RPA2 proximity partners in human U-2 OS cells without light-induced condensation, compared with a TurboID-only control

U-2 OS osteosarcoma cells, which maintain telomeres through alternative lengthening of telomeres, expressed RPA2 (a subunit of the single-stranded DNA-binding complex RPA) fused to TurboID, mCherry and the blue-light sensor Cry2. Here the RPA2 fusion cells were kept in the dark, so no condensates were induced, and nearby proteins were biotinylated by TurboID during a short biotin pulse and captured on streptavidin. The comparison is with cells expressing TurboID-mCherry-Cry2 without RPA2.

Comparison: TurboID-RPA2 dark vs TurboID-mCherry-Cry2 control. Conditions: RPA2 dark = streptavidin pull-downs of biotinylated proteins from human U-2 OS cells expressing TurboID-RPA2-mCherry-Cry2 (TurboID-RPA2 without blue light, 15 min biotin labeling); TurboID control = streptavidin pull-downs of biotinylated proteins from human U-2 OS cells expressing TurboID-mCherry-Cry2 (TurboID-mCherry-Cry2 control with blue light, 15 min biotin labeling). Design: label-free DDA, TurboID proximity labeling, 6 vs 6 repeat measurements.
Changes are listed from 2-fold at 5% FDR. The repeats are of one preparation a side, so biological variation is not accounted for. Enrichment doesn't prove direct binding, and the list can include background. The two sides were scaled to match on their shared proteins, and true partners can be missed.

Of 1255 proteins compared, 36 were enriched.

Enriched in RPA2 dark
Replication protein A 70 kDa DNA-binding subunit (RPA1) [P27694]: 130x, 6/6 agree; Replication protein A 14 kDa subunit (RPA3) [P35244]: 19x, 6/6 agree; DNA topoisomerase 2-beta (TOP2B) [Q02880]: 5.2x, 6/6 agree; Histone H2A type 2-C (H2AC20/H2AC18) [Q16777]: 4x, 6/6 agree; Fanconi anemia group M protein (FANCM) [Q8IYD8]: 3.6x, 6/6 agree; DNA topoisomerase 2-alpha (TOP2A) [P11388]: 3x, 6/6 agree; Nexilin (NEXN) [Q0ZGT2]: 3x, 6/6 agree; Tricarboxylate transport protein, mitochondrial (SLC25A1) [P53007]: 2.9x, 6/6 agree; RecQ-mediated genome instability protein 1 (RMI1) [Q9H9A7]: 2.9x, 6/6 agree; DNA ligase 3 (LIG3) [P49916]: 2.6x, 6/6 agree; DNA dC->dU-editing enzyme APOBEC-3B (APOBEC3B) [Q9UH17]: 2.6x, 6/6 agree; THO complex subunit 7 (THOC7) [Q6I9Y2]: 2.5x, 6/6 agree; RNA-binding protein FXR1 (FXR1) [P51114]: 2.5x, 6/6 agree; DNA repair protein RAD50 (RAD50) [Q92878]: 2.4x, 6/6 agree.
Methylenetetrahydrofolate reductase (NADPH) (MTHFR) [P42898]: 2.4x, 6/6 agree; Glutathione S-transferase 3, mitochondrial (MGST3) [O14880]: 2.4x, 6/6 agree; Guanine nucleotide-binding protein G(i) subunit alpha-2 (GNAI2) [P04899]: 2.4x, 6/6 agree; ADP/ATP translocase 3 (SLC25A6/SLC25A4) [P12236]: 2.4x, 6/6 agree; DNA repair protein XRCC1 (XRCC1) [P18887]: 2.3x, 6/6 agree; Tripartite motif-containing protein 26 (TRIM26) [Q12899]: 2.3x, 6/6 agree; Centromere protein X (CENPX) [A8MT69]: 2.3x, 6/6 agree; Nibrin (NBN) [O60934]: 2.3x, 6/6 agree; THO complex subunit 1 (THOC1) [Q96FV9]: 2.2x, 6/6 agree; tRNA (guanine(27)-N(2))-dimethyltransferase (TRMT1L) [Q7Z2T5]: 2.2x, 6/6 agree; THO complex subunit 6 (THOC6) [Q86W42]: 2.1x, 6/6 agree; THO complex subunit 5 (THOC5) [Q13769]: 2.1x, 6/6 agree; THO complex subunit 2 (THOC2) [Q8NI27]: 2.1x, 6/6 agree; Propionyl-CoA carboxylase beta chain, mitochondrial (PCCB) [P05166]: 2.1x, 6/6 agree.
Tubulin beta-3 chain (TUBB3) [Q13509]: 2.1x, 5/5 agree; Transcription initiation factor TFIID subunit 4 (TAF4) [O00268]: 2x, 6/6 agree; ADP/ATP translocase 2 (SLC25A5) [P05141]: 2x, 6/6 agree.

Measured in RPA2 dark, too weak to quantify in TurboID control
Thy-1 membrane glycoprotein (THY1) [P04216]: 6/6 replicates; DNA repair protein RAD52 homolog (RAD52) [P43351]: 5/6 replicates; Zinc finger protein 362 (ZNF362) [Q5T0B9]: 6/6 replicates; Desmoglein-2 (DSG2) [Q14126]: 5/6 replicates; Chromosome transmission fidelity protein 18 homolog (CHTF18) [Q8WVB6]: 6/6 replicates.

RPA1 and RPA3 top the list, as expected for subunits of the same heterotrimer. Many of the other enriched proteins act on DNA, including topoisomerases TOP2A and TOP2B, FANCM, RMI1, the XRCC1–LIG3 repair pair, RAD50 and NBN, and RAD52. Several THO complex subunits (THOC1, THOC2, THOC5, THOC6, THOC7) also rise; note that the control cells were illuminated with blue light while the RPA2 cells were kept dark. The six replicates per condition are technical repeats from a single experiment, so biological variation between independent cultures is not captured.